nex-1 – Annexin, Caenorhabditis elegans

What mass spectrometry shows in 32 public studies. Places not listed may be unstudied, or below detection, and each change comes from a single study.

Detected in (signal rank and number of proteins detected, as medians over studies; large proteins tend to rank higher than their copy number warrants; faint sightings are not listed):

- dauer larva  rank 49 of 3100 (1 study)
- whole worm  rank 88 of 1400 (1 study)
- young adult  rank 160 of 3000 (4 studies, 94 to 260)
- whole organism  rank 210 of 3800 (7 studies, 150 to 360)
- whole animal  rank 230 of 4300 (5 studies, 120 to 850)
- whole body  rank 300 of 4700 (7 studies, 240 to 730)
- larva  rank 300 of 3300 (1 study)
- germline  rank 170 of 720 (1 study)
- L4 larva  rank 270 of 1700 (1 study)
- gonad  rank 430 of 2500 (1 study)
- adult worm  rank 440 of 2100 (1 study)
- embryo  rank 490 of 1900 (1 study)
- intestine  rank 560 of 2100 (1 study)

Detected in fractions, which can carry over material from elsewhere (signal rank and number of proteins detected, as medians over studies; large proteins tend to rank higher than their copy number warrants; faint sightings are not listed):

- whole animal, polysomes  rank 180 of 2900 (1 study)
- whole animal, insoluble fraction  rank 310 of 3900 (1 study)
- whole-animal lysate, soluble fraction  rank 420 of 4000 (1 study)

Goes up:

- adult day 10 vs adult day 1, in single whole adult Caenorhabditis elegans worms: 2.6-fold (n=10)
- adult day 5 vs adult day 1, in single whole adult Caenorhabditis elegans worms: 2.3-fold (n=11)
- UV-B (60 mJ/cm2, 6 h) vs mock treatment, in whole L1 larvae of Caenorhabditis elegans (wild type N2): 2.3-fold (n=5)
- UV-B (60 mJ/cm2, 6 h) vs mock treatment, in whole L1 larvae of Caenorhabditis elegans lin-52(n771) mutants: 2.3-fold (n=5)
- day 6 vs day 0, wild type, in insoluble protein aggregates from Caenorhabditis elegans: 1.7-fold (n=3)
- added Sip1 vs no added chaperone, in insoluble fraction of lysate from non-synchronized hsp-17 deletion Caenorhabditis elegans heated at 37 °C: 3.8-fold (n=4)
- day 15 vs day 1 of adulthood, wild type, in whole adult C. elegans worms: 2-fold (n=4)
- adult day 12 vs adult day 2, both control RNAi, in whole adult Caenorhabditis elegans worms fed E. coli HT115: 2-fold (n=5)
- rpn-6 RNAi vs empty vector RNAi, in whole day 5 adult Caenorhabditis elegans worms: 1.7-fold (n=3)

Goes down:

- 5-Ph-IAA-AM (SNA-3 degron depletion) vs DMSO, in embryo extracts of C. elegans expressing GFP-tagged SNA-2 and auxin-degron-tagged SNA-3: 1.5-fold (n=2)
- L3 larvae (exiting dauer) vs dauer larvae, in whole daf-2(e1370) mutant Caenorhabditis elegans larvae: 5.4-fold (n=3)

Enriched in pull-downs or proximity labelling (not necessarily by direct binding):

- Hsp16.2 pull-down vs pre-immune serum control, at 37 °C, in antiserum co-immunoprecipitations from lysate of mixed-stage Caenorhabditis elegans worms: 2.8-fold (n=3)